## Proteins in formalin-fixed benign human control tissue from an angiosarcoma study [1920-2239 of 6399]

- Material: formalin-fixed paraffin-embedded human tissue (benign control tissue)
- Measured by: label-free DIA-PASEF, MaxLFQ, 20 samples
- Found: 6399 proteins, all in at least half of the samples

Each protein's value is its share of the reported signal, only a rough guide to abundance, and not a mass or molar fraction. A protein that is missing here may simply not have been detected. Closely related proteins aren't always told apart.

rank	gene name	accession	protein	share (ppm)	detected in
1920	STXBP1	P61764	Syntaxin-binding protein 1	74	20/20
1921	MPZ	P25189	Myelin protein P0	74	13/20
1922	NDUFS5	O43920	NADH dehydrogenase [ubiquinone] iron-sulfur protein 5	74	20/20
1923	EFTUD2	Q15029	116 kDa U5 small nuclear ribonucleoprotein component	74	20/20
1924	CLINT1	Q14677	Clathrin interactor 1	74	20/20
1925	PPBP	P02775	Platelet basic protein	74	20/20
1926	XPNPEP1	Q9NQW7	Xaa-Pro aminopeptidase 1	74	20/20
1927	DMTN	Q08495	Dematin	74	20/20
1928	COPS7A	Q9UBW8	COP9 signalosome complex subunit 7a	74	20/20
1929	DHRS4	Q9BTZ2	Dehydrogenase/reductase SDR family member 4	73	19/20
1930	MXRA8	Q9BRK3	Matrix remodeling-associated protein 8	73	19/20
1931	RAB5A	P20339	Ras-related protein Rab-5A	73	19/20
1932	ARPC5L	Q9BPX5	Actin-related protein 2/3 complex subunit 5-like protein	73	19/20
1933	SMC3	Q9UQE7	Structural maintenance of chromosomes protein 3	73	20/20
1934	MAPRE2	Q15555	Microtubule-associated protein RP/EB family member 2	73	20/20
1935	FAF2	Q96CS3	FAS-associated factor 2	73	20/20
1936	BOLA2	Q9H3K6	BolA-like protein 2	73	20/20
1937	ITPR2	Q14571	Inositol 1,4,5-trisphosphate-gated calcium channel ITPR2	73	20/20
1938	COPS3	Q9UNS2	COP9 signalosome complex subunit 3	73	20/20
1939	DNPH1	O43598	5-hydroxymethyl-dUMP N-hydrolase	73	20/20
1940	FCER1G	P30273	High affinity immunoglobulin epsilon receptor subunit gamma	73	15/20
1941	SELENOH	Q8IZQ5	Selenoprotein H	73	18/20
1942	CISD2	Q8N5K1	CDGSH iron-sulfur domain-containing protein 2	73	20/20
1943	NAE1	Q13564	NEDD8-activating enzyme E1 regulatory subunit	73	20/20
1944	SEPHS1	P49903	Selenide, water dikinase 1	73	20/20
1945	TNKS1BP1	Q9C0C2	182 kDa tankyrase-1-binding protein	73	20/20
1946	ANGPTL2	Q9UKU9	Angiopoietin-related protein 2	73	20/20
1947	NUDCD2	Q8WVJ2	NudC domain-containing protein 2	73	19/20
1948	PSIP1	O75475	PC4 and SFRS1-interacting protein	72	20/20
1949	KLC1	Q07866	Kinesin light chain 1	72	20/20
1950	CDH1	P12830	Cadherin-1	72	18/20
1951	TJP1	Q07157	Tight junction protein 1	72	20/20
1952	PDPR	Q8NCN5	Pyruvate dehydrogenase phosphatase regulatory subunit, mitochondrial	72	20/20
1953	APOL2	Q9BQE5	Apolipoprotein L2	72	19/20
1954	GPX4	P36969	Phospholipid hydroperoxide glutathione peroxidase GPX4	72	20/20
1955	SNX17	Q15036	Sorting nexin-17	72	20/20
1956	RAB13	P51153	Ras-related protein Rab-13	72	19/20
1957	SRRM2	Q9UQ35	Serine/arginine repetitive matrix protein 2	72	19/20
1958	PRKAG2	Q9UGJ0	5'-AMP-activated protein kinase subunit gamma-2	72	18/20
1959	DAG1	Q14118	Dystroglycan 1	72	20/20
1960	GSDMD	P57764	Gasdermin-D	72	19/20
1961	STXBP2	Q15833	Syntaxin-binding protein 2	72	20/20
1962	TST	Q16762	Thiosulfate sulfurtransferase	72	20/20
1963	AIMP1	Q12904	Aminoacyl tRNA synthase complex-interacting multifunctional protein 1	72	19/20
1964	PXDN	Q92626	Peroxidasin homolog	72	19/20
1965	GNAI1	P63096	Guanine nucleotide-binding protein G(i) subunit alpha-1	71	20/20
1966	DSP	P15924	Desmoplakin	71	16/20
1967	BCLAF1	Q9NYF8	Bcl-2-associated transcription factor 1	71	20/20
1968	MTCH1	Q9NZJ7	Mitochondrial carrier homolog 1	71	20/20
1969	SCRN2	Q96FV2	Secernin-2	71	19/20
1970	PRPSAP2	O60256	Phosphoribosyl pyrophosphate synthase-associated protein 2	71	20/20
1971	GPD1L	Q8N335	Glycerol-3-phosphate dehydrogenase 1-like protein	71	20/20
1972	AFG3L2	Q9Y4W6	Mitochondrial inner membrane m-AAA protease component AFG3L2	71	20/20
1973	ACADSB	P45954	Short/branched chain specific acyl-CoA dehydrogenase, mitochondrial	71	20/20
1974	TMEM33	P57088	Transmembrane protein 33	71	19/20
1975	ADSS2	P30520	Adenylosuccinate synthetase isozyme 2	71	20/20
1976	SUPT16H	Q9Y5B9	FACT complex subunit SPT16	71	20/20
1977	NMT1	P30419	Glycylpeptide N-tetradecanoyltransferase 1	71	20/20
1978	ITGA3	P26006	Integrin alpha-3	71	20/20
1979	OXCT1	P55809	Succinyl-CoA:3-ketoacid coenzyme A transferase 1, mitochondrial	71	20/20
1980	MPP1	Q00013	55 kDa erythrocyte membrane protein	71	20/20
1981	MYO1E	Q12965	Unconventional myosin-Ie	71	20/20
1982	LCN2	P80188	Neutrophil gelatinase-associated lipocalin	71	20/20
1983	TMOD2	Q9NZR1	Tropomodulin-2	71	19/20
1984	MIA3	Q5JRA6	Transport and Golgi organization protein 1 homolog	71	19/20
1985	THBS3	P49746	Thrombospondin-3	71	20/20
1986	TUBGCP3	Q96CW5	Gamma-tubulin complex component 3	71	19/20
1987	TCEA1	P23193	Transcription elongation factor A protein 1	71	19/20
1988	HTATSF1	O43719	17S U2 SnRNP complex component HTATSF1	71	18/20
1989	SMARCA5	O60264	SWI/SNF-related matrix-associated actin-dependent regulator of chromatin subfamily A member 5	71	20/20
1990	TBC1D17	Q9HA65	TBC1 domain family member 17	71	20/20
1991	PURB	Q96QR8	Transcriptional regulator protein Pur-beta	70	20/20
1992	HMOX1	P09601	Heme oxygenase 1	70	19/20
1993	STRAP	Q9Y3F4	Serine-threonine kinase receptor-associated protein	70	20/20
1994	UROD	P06132	Uroporphyrinogen decarboxylase	70	20/20
1995	SERPINA5	P05154	Plasma serine protease inhibitor	70	20/20
1996	RBM17	Q96I25	Splicing factor 45	70	20/20
1997	CCS	O14618	Copper chaperone for superoxide dismutase	70	19/20
1998	NAA15	Q9BXJ9	N-alpha-acetyltransferase 15, NatA auxiliary subunit	70	20/20
1999	FAH	P16930	Fumarylacetoacetase	70	20/20
2000	GUK1	Q16774	Guanylate kinase	70	19/20
2001	MAP1S	Q66K74	Microtubule-associated protein 1S	70	20/20
2002	TNPO2	O14787	Transportin-2	70	20/20
2003	RANGAP1	P46060	Ran GTPase-activating protein 1	70	20/20
2004	NFKB1	P19838	Nuclear factor NF-kappa-B p105 subunit	70	20/20
2005	CCDC124	Q96CT7	Coiled-coil domain-containing protein 124	70	19/20
2006	IGLV3-25	P01717	Immunoglobulin lambda variable 3-25	70	20/20
2007	XPNPEP3	Q9NQH7	Xaa-Pro aminopeptidase 3	70	14/20
2008	ARL2	P36404	ADP-ribosylation factor-like protein 2	70	19/20
2009	OSBP	P22059	Oxysterol-binding protein 1	70	20/20
2010	PCCB	P05166	Propionyl-CoA carboxylase beta chain, mitochondrial	70	19/20
2011	TOMM70	O94826	Mitochondrial import receptor subunit TOM70	70	20/20
2012	THYN1	Q9P016	Thymocyte nuclear protein 1	70	19/20
2013	IST1	P53990	IST1 homolog	70	20/20
2014	CHMP2B	Q9UQN3	Charged multivesicular body protein 2b	70	19/20
2015	PDLIM3	Q53GG5	PDZ and LIM domain protein 3	70	20/20
2016	CHMP3	Q9Y3E7	Charged multivesicular body protein 3	70	19/20
2017	NPLOC4	Q8TAT6	Nuclear protein localization protein 4 homolog	70	20/20
2018	AIMP2	Q13155	Aminoacyl tRNA synthase complex-interacting multifunctional protein 2	69	20/20
2019	CCDC93	Q567U6	Coiled-coil domain-containing protein 93	69	19/20
2020	AGO2	Q9UKV8	Protein argonaute-2	69	20/20
2021	RIC1	Q4ADV7	Guanine nucleotide exchange factor subunit RIC1	69	11/20
2022	SCAMP3	O14828	Secretory carrier-associated membrane protein 3	69	20/20
2023	WDR82	Q6UXN9	WD repeat-containing protein 82	69	19/20
2024	LYVE1	Q9Y5Y7	Lymphatic vessel endothelial hyaluronic acid receptor 1	69	19/20
2025	NEK9	Q8TD19	Serine/threonine-protein kinase Nek9	69	20/20
2026	GNL1	P36915	Guanine nucleotide-binding protein-like 1	69	20/20
2027	LARP4	Q71RC2	La-related protein 4	69	13/20
2028	TM9SF4	Q92544	Transmembrane 9 superfamily member 4	69	18/20
2029	GAA	P10253	Lysosomal alpha-glucosidase	69	20/20
2030	GLRX3	O76003	Glutaredoxin-3	69	20/20
2031	RAB30	Q15771	Ras-related protein Rab-30	69	18/20
2032	LACTB	P83111	Serine beta-lactamase-like protein LACTB, mitochondrial	69	20/20
2033	SYNGR2	O43760	Synaptogyrin-2	69	19/20
2034	MICAL1	Q8TDZ2	[F-actin]-monooxygenase MICAL1	69	19/20
2035	UBXN6	Q9BZV1	UBX domain-containing protein 6	69	20/20
2036	NOP2	P46087	28S rRNA (cytosine(4447)-C(5))-methyltransferase	69	19/20
2037	AP3D1	O14617	AP-3 complex subunit delta-1	69	20/20
2038	NDUFA8	P51970	NADH dehydrogenase [ubiquinone] 1 alpha subcomplex subunit 8	69	20/20
2039	CSNK2A1	P68400	Casein kinase II subunit alpha	69	20/20
2040	CUTA	O60888	Protein CutA	69	18/20
2041	RUFY1	Q96T51	RUN and FYVE domain-containing protein 1	69	19/20
2042	LTBP1	Q14766	Latent-transforming growth factor beta-binding protein 1	68	20/20
2043	IPO5	O00410	Importin-5	68	20/20
2044	PAWR	Q96IZ0	PRKC apoptosis WT1 regulator protein	68	19/20
2045	DST	Q03001	Dystonin	68	18/20
2046	MYO18A	Q92614	Unconventional myosin-XVIIIa	68	19/20
2047	SLC2A3	P11169	Solute carrier family 2, facilitated glucose transporter member 3	68	15/20
2048	FKBP5	Q13451	Peptidyl-prolyl cis-trans isomerase FKBP5	68	20/20
2049	GRPEL1	Q9HAV7	GrpE protein homolog 1, mitochondrial	68	19/20
2050	CSNK1A1	P48729	Casein kinase I isoform alpha	68	20/20
2051	ELOB	Q15370	Elongin-B	68	20/20
2052	PC	P11498	Pyruvate carboxylase, mitochondrial	68	20/20
2053	PPP2R5D	Q14738	Serine/threonine-protein phosphatase 2A 56 kDa regulatory subunit delta isoform	68	20/20
2054	AOX1	Q06278	Aldehyde oxidase	68	20/20
2055	PCCA	P05165	Propionyl-CoA carboxylase alpha chain, mitochondrial	68	20/20
2056	PLAA	Q9Y263	Phospholipase A-2-activating protein	68	20/20
2057	SPAG9	O60271	C-Jun-amino-terminal kinase-interacting protein 4	68	20/20
2058	LGALS9	O00182	Galectin-9	68	20/20
2059	CSPG4	Q6UVK1	Chondroitin sulfate proteoglycan 4	68	20/20
2060	PLXNB2	O15031	Plexin-B2	68	20/20
2061	VWA5A	O00534	von Willebrand factor A domain-containing protein 5A	68	20/20
2062	DBI	P07108	Acyl-CoA-binding protein	68	20/20
2063	PPM1G	O15355	Protein phosphatase 1G	68	19/20
2064	NIT2	Q9NQR4	Omega-amidase NIT2	68	20/20
2065	TUBG1	P23258	Tubulin gamma-1 chain	68	20/20
2066	PLGRKT	Q9HBL7	Plasminogen receptor (KT)	67	19/20
2067	BRIX1	Q8TDN6	Ribosome biogenesis protein BRX1 homolog	67	20/20
2068	CUL5	Q93034	Cullin-5	67	20/20
2069	ACP2	P11117	Lysosomal acid phosphatase	67	20/20
2070	MFN2	O95140	Mitofusin-2	67	19/20
2071	DRG1	Q9Y295	Developmentally-regulated GTP-binding protein 1	67	20/20
2072	NSDHL	Q15738	Sterol-4-alpha-carboxylate 3-dehydrogenase, decarboxylating	67	20/20
2073	INF2	Q27J81	Inverted formin-2	67	20/20
2074	GMPPA	Q96IJ6	Mannose-1-phosphate guanylyltransferase regulatory subunit alpha	67	20/20
2075	PAPSS2	O95340	Bifunctional 3'-phosphoadenosine 5'-phosphosulfate synthase 2	67	20/20
2076	UQCRB	P14927	Cytochrome b-c1 complex subunit 7	67	19/20
2077	KPNA3	O00505	Importin subunit alpha-4	67	20/20
2078	USP9X	Q93008	Ubiquitin carboxyl-terminal hydrolase 9X	67	20/20
2079	LAMTOR3	Q9UHA4	Ragulator complex protein LAMTOR3	67	19/20
2080	THUMPD1	Q9NXG2	THUMP domain-containing protein 1	67	20/20
2081	ACOT13	Q9NPJ3	Acyl-coenzyme A thioesterase 13	67	20/20
2082	DPYD	Q12882	Dihydropyrimidine dehydrogenase [NADP(+)]	67	19/20
2083	ADGRE5	P48960	Adhesion G protein-coupled receptor E5	67	19/20
2084	EIF2AK2	P19525	Interferon-induced, double-stranded RNA-activated protein kinase	67	20/20
2085	CD93	Q9NPY3	Complement component C1q receptor	66	19/20
2086	CUL4A	Q13619	Cullin-4A	66	20/20
2087	STK24	Q9Y6E0	Serine/threonine-protein kinase 24	66	20/20
2088	HDHD2	Q9H0R4	Haloacid dehalogenase-like hydrolase domain-containing protein 2	66	20/20
2089	TMSB4X	P62328	Thymosin beta-4	66	17/20
2090	FN3KRP	Q9HA64	Ketosamine-3-kinase	66	20/20
2091	NEDD8	Q15843	Ubiquitin-like protein NEDD8	66	20/20
2092	CUTC	Q9NTM9	Copper homeostasis protein cutC homolog	66	19/20
2093	CFHR1	Q03591	Complement factor H-related protein 1	66	20/20
2094	RAB12	Q6IQ22	Ras-related protein Rab-12	66	20/20
2095	CCAR1	Q8IX12	Cell division cycle and apoptosis regulator protein 1	66	19/20
2096	CLIC2	O15247	Chloride intracellular channel protein 2	66	19/20
2097	PCBD1	P61457	Pterin-4-alpha-carbinolamine dehydratase	66	19/20
2098	H2AC20/H2AC18	Q16777	Histone H2A type 2-C	66	20/20
2099	MCU	Q8NE86	Calcium uniporter protein, mitochondrial	66	20/20
2100	PMM2	O15305	Phosphomannomutase 2	66	19/20
2101	LTBP2	Q14767	Latent-transforming growth factor beta-binding protein 2	66	19/20
2102	MRPL44	Q9H9J2	Large ribosomal subunit protein mL44	66	19/20
2103	UBA3	Q8TBC4	NEDD8-activating enzyme E1 catalytic subunit	66	20/20
2104	CLNS1A	P54105	Methylosome subunit pICln	66	13/20
2105	LYPLA1	O75608	Acyl-protein thioesterase 1	66	20/20
2106	ACOT7	O00154	Cytosolic acyl coenzyme A thioester hydrolase	66	20/20
2107	KPNA6	O60684	Importin subunit alpha-7	65	20/20
2108	KRT16	P08779	Keratin, type I cytoskeletal 16	65	17/20
2109	ITGA6	P23229	Integrin alpha-6	65	20/20
2110	GLUL	P15104	Glutamine synthetase	65	18/20
2111	WDFY1	Q8IWB7	WD repeat and FYVE domain-containing protein 1	65	20/20
2112	MRPL21	Q7Z2W9	Large ribosomal subunit protein bL21m	65	19/20
2113	NDUFA6	P56556	NADH dehydrogenase [ubiquinone] 1 alpha subcomplex subunit 6	65	20/20
2114	SGSH	P51688	N-sulphoglucosamine sulphohydrolase	65	19/20
2115	LSM2	Q9Y333	U6 snRNA-associated Sm-like protein LSm2	65	20/20
2116	NSUN2	Q08J23	RNA cytosine C(5)-methyltransferase NSUN2	65	19/20
2117	DBT	P11182	Lipoamide acyltransferase component of branched-chain alpha-keto acid dehydrogenase complex, mitochondrial	65	20/20
2118	TSG101	Q99816	Tumor susceptibility gene 101 protein	65	20/20
2119	ACAA1	P09110	3-ketoacyl-CoA thiolase, peroxisomal	65	20/20
2120	RDH11	Q8TC12	Retinol dehydrogenase 11	65	19/20
2121	ATP6V1H	Q9UI12	V-type proton ATPase subunit H	65	20/20
2122	PRPF6	O94906	Pre-mRNA-processing factor 6	65	19/20
2123	DNAJA1	P31689	DnaJ homolog subfamily A member 1	65	20/20
2124	PLVAP	Q9BX97	Plasmalemma vesicle-associated protein	65	18/20
2125	MRPL12	P52815	Large ribosomal subunit protein bL12m	65	19/20
2126	NRP1	O14786	Neuropilin-1	65	20/20
2127	SNW1	Q13573	SNW domain-containing protein 1	65	18/20
2128	IGLV8-61	A0A075B6I0	Immunoglobulin lambda variable 8-61	65	16/20
2129	GNL3	Q9BVP2	Guanine nucleotide-binding protein-like 3	64	19/20
2130	CELF2	O95319	CUGBP Elav-like family member 2	64	20/20
2131	TUBB3	Q13509	Tubulin beta-3 chain	64	20/20
2132	FCN3	O75636	Ficolin-3	64	20/20
2133	BTF3L4	Q96K17	Transcription factor BTF3 homolog 4	64	20/20
2134	SLC44A2	Q8IWA5	Choline transporter-like protein 2	64	20/20
2135	EPS15L1	Q9UBC2	Epidermal growth factor receptor substrate 15-like 1	64	20/20
2136	MTARC2	Q969Z3	Mitochondrial amidoxime reducing component 2	64	20/20
2137	MTX2	O75431	Metaxin-2	64	20/20
2138	PODXL	O00592	Podocalyxin	64	18/20
2139	STX4	Q12846	Syntaxin-4	64	20/20
2140	TACC1	O75410	Transforming acidic coiled-coil-containing protein 1	64	19/20
2141	ARHGAP18	Q8N392	Rho GTPase-activating protein 18	64	20/20
2142	GSTM2	P28161	Glutathione S-transferase Mu 2	64	20/20
2143	RABGGTA	Q92696	Geranylgeranyl transferase type-2 subunit alpha	64	20/20
2144	NDUFB8	O95169	NADH dehydrogenase [ubiquinone] 1 beta subcomplex subunit 8, mitochondrial	64	20/20
2145	MATN2	O00339	Matrilin-2	64	20/20
2146	SNX27	Q96L92	Sorting nexin-27	64	20/20
2147	TPP2	P29144	Tripeptidyl-peptidase 2	64	20/20
2148	TCOF1	Q13428	Treacle protein	64	19/20
2149	SMAP2	Q8WU79	Stromal membrane-associated protein 2	64	20/20
2150	ARHGEF7	Q14155	Rho guanine nucleotide exchange factor 7	64	19/20
2151	FAM162A	Q96A26	Protein FAM162A	63	20/20
2152	RNF213	Q63HN8	E3 ubiquitin-protein ligase RNF213	63	20/20
2153	STOML2	Q9UJZ1	Stomatin-like protein 2, mitochondrial	63	20/20
2154	MPC2	O95563	Mitochondrial pyruvate carrier 2	63	20/20
2155	RAP1GDS1	P52306	Rap1 GTPase-GDP dissociation stimulator 1	63	20/20
2156	PBXIP1	Q96AQ6	Pre-B-cell leukemia transcription factor-interacting protein 1	63	20/20
2157	MAN2A1	Q16706	Alpha-mannosidase 2	63	20/20
2158	P3H3	Q8IVL6	Prolyl 3-hydroxylase 3	63	16/20
2159	UBR4	Q5T4S7	E3 ubiquitin-protein ligase UBR4	63	20/20
2160	VPS4A	Q9UN37	Vacuolar protein sorting-associated protein 4A	63	20/20
2161	TKFC	Q3LXA3	Triokinase/FMN cyclase	63	20/20
2162	POLR2B	P30876	DNA-directed RNA polymerase II subunit RPB2	63	20/20
2163	RAB27B	O00194	Ras-related protein Rab-27B	63	20/20
2164	HIBADH	P31937	3-hydroxyisobutyrate dehydrogenase, mitochondrial	63	20/20
2165	MXRA5	Q9NR99	Matrix-remodeling-associated protein 5	63	17/20
2166	MTA2	O94776	Metastasis-associated protein MTA2	63	19/20
2167	MT-ND1	P03886	NADH-ubiquinone oxidoreductase chain 1	63	20/20
2168	FMNL3	Q8IVF7	Formin-like protein 3	62	19/20
2169	PYM1	Q9BRP8	Partner of Y14 and mago	62	19/20
2170	NDUFA12	Q9UI09	NADH dehydrogenase [ubiquinone] 1 alpha subcomplex subunit 12	62	20/20
2171	PEF1	Q9UBV8	Peflin	62	20/20
2172	ATG3	Q9NT62	Ubiquitin-like-conjugating enzyme ATG3	62	20/20
2173	EPX	P11678	Eosinophil peroxidase	62	20/20
2174	GNG2	P59768	Guanine nucleotide-binding protein G(I)/G(S)/G(O) subunit gamma-2	62	20/20
2175	SERPINB8	P50452	Serpin B8	62	19/20
2176	NXN	Q6DKJ4	Nucleoredoxin	62	19/20
2177	MAD1L1	Q9Y6D9	Mitotic spindle assembly checkpoint protein MAD1	62	18/20
2178	MACF1	Q9UPN3	Microtubule-actin cross-linking factor 1, isoforms 1/2/3/4/5	62	20/20
2179	NDUFB5	O43674	NADH dehydrogenase [ubiquinone] 1 beta subcomplex subunit 5, mitochondrial	62	19/20
2180	PSMD10	O75832	26S proteasome non-ATPase regulatory subunit 10	62	20/20
2181	HTATIP2	Q9BUP3	Protein HTATIP2	62	19/20
2182	TP53RK	Q96S44	EKC/KEOPS complex subunit TP53RK	62	18/20
2183	EIF2B3	Q9NR50	Translation initiation factor eIF2B subunit gamma	62	20/20
2184	RANBP2	P49792	E3 SUMO-protein ligase RanBP2	62	20/20
2185	IL16	Q14005	Pro-interleukin-16	62	19/20
2186	QNG1	Q5T6V5	Queuosine 5'-phosphate N-glycosylase/hydrolase	61	20/20
2187	LRRFIP1	Q32MZ4	Leucine-rich repeat flightless-interacting protein 1	61	20/20
2188	BCKDHA	P12694	2-oxoisovalerate dehydrogenase subunit alpha, mitochondrial	61	20/20
2189	RAB15	P59190	Ras-related protein Rab-15	61	18/20
2190	RPIA	P49247	Ribose-5-phosphate isomerase	61	20/20
2191	PBDC1	Q9BVG4	Protein PBDC1	61	19/20
2192	MRPL19	P49406	Large ribosomal subunit protein bL19m	61	20/20
2193	NDUFA4	O00483	Cytochrome c oxidase subunit NDUFA4	61	19/20
2194	LRBA	P50851	Lipopolysaccharide-responsive and beige-like anchor protein	61	20/20
2195	SMARCC2	Q8TAQ2	SWI/SNF complex subunit SMARCC2	61	19/20
2196	UBXN4	Q92575	UBX domain-containing protein 4	61	20/20
2197	BCAM	P50895	Basal cell adhesion molecule	61	20/20
2198	UBL5	Q9BZL1	Ubiquitin-like protein 5	61	16/20
2199	ETFDH	Q16134	Electron transfer flavoprotein-ubiquinone oxidoreductase, mitochondrial	61	20/20
2200	PPP1R18	Q6NYC8	Phostensin	61	20/20
2201	PDXP	Q96GD0	Chronophin	61	20/20
2202	KRAS	P01116	GTPase KRas	61	20/20
2203	UFC1	Q9Y3C8	Ubiquitin-fold modifier-conjugating enzyme 1	61	19/20
2204	DYNC1LI1	Q9Y6G9	Cytoplasmic dynein 1 light intermediate chain 1	61	19/20
2205	HACD3	Q9P035	Very-long-chain (3R)-3-hydroxyacyl-CoA dehydratase 3	61	18/20
2206	WDR91	A4D1P6	WD repeat-containing protein 91	60	20/20
2207	SMU1	Q2TAY7	WD40 repeat-containing protein SMU1	60	20/20
2208	MYCBP2	O75592	E3 ubiquitin-protein ligase MYCBP2	60	19/20
2209	PFN2	P35080	Profilin-2	60	20/20
2210	ILKAP	Q9H0C8	Integrin-linked kinase-associated serine/threonine phosphatase 2C	60	19/20
2211	TAP1	Q03518	Antigen peptide transporter 1	60	20/20
2212	UCHL3	P15374	Ubiquitin carboxyl-terminal hydrolase isozyme L3	60	20/20
2213	CLPTM1	O96005	Putative lipid scramblase CLPTM1	60	19/20
2214	APOC2	P02655	Apolipoprotein C-II	60	18/20
2215	COPS5	Q92905	COP9 signalosome complex subunit 5	60	20/20
2216	NUP155	O75694	Nuclear pore complex protein Nup155	60	20/20
2217	FOXK1	P85037	Forkhead box protein K1	60	19/20
2218	TRIP10	Q15642	Cdc42-interacting protein 4	60	20/20
2219	GET4	Q7L5D6	Golgi to ER traffic protein 4 homolog	60	19/20
2220	SYNPO	Q8N3V7	Synaptopodin	60	20/20
2221	XPO7	Q9UIA9	Exportin-7	60	20/20
2222	ANK2	Q01484	Ankyrin-2	60	19/20
2223	RUFY2	Q8WXA3	RUN and FYVE domain-containing protein 2	60	15/20
2224	ACTR10	Q9NZ32	Actin-related protein 10	60	19/20
2225	G3BP2	Q9UN86	Ras GTPase-activating protein-binding protein 2	60	20/20
2226	TMEM167A	Q8TBQ9	Protein kish-A	60	20/20
2227	PTER	Q96BW5	N-acetyltaurine hydrolase	60	19/20
2228	SRSF11	Q05519	Serine/arginine-rich splicing factor 11	60	19/20
2229	MMRN1	Q13201	Multimerin-1	60	20/20
2230	FAP	Q12884	Prolyl endopeptidase FAP	60	19/20
2231	CFAP20	Q9Y6A4	Cilia- and flagella-associated protein 20	60	20/20
2232	CLIP1	P30622	CAP-Gly domain-containing linker protein 1	60	20/20
2233	PNPO	Q9NVS9	Pyridoxine-5'-phosphate oxidase	60	20/20
2234	IGLV9-49	A0A0B4J1Y8	Immunoglobulin lambda variable 9-49	60	18/20
2235	MRTO4	Q9UKD2	mRNA turnover protein 4 homolog	60	19/20
2236	PABPC4	Q13310	Polyadenylate-binding protein 4	59	20/20
2237	PLCG1	P19174	1-phosphatidylinositol 4,5-bisphosphate phosphodiesterase gamma-1	59	20/20
2238	CCN5	O76076	CCN family member 5	59	18/20
2239	LPCAT2	Q7L5N7	Lysophosphatidylcholine acyltransferase 2	59	20/20